## Clostridioides difficile gmk, Guanylate kinase [Q182S8]

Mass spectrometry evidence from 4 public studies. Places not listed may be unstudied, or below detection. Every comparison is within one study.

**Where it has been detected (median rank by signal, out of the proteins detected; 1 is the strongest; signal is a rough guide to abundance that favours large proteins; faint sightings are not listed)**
* cultured cells	rank 480 of 1600 (3 studies, 390 to 1200)
* spores	rank 640 of 1100 (1 study)
* cultured cells (Clostridioides difficile with Agathobacter rectalis)	rank 820 of 1700 (1 study)

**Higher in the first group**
* Clostridioides difficile 630 grown anaerobically in mGAM medium; co-culture with Agathobacter rectalis vs mono-culture: 1.8× (n=4)